== At4g24920 (SecE/sec61-gamma protein transport protein) in Arabidopsis thaliana [AT4G24920] ==

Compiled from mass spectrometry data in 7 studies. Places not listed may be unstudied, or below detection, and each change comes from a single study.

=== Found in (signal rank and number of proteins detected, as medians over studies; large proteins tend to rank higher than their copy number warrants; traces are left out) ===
seedling: no. 2400 of 4700 (3 studies, 1700 to 3200)
root: no. 3500 of 7100 (2 studies, 1600 to 5300)
whole plant: no. 2800 of 4500 (2 studies, 2500 to 3100)

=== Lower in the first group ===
24 h white light vs 0 h (etiolated), in whole seedlings of Arabidopsis thaliana Col-0 grown 3 days in the dark: 2.3x (n=3)
48 h white light vs 0 h (etiolated), in whole seedlings of Arabidopsis thaliana Col-0 grown 3 days in the dark: 2.7x (n=3)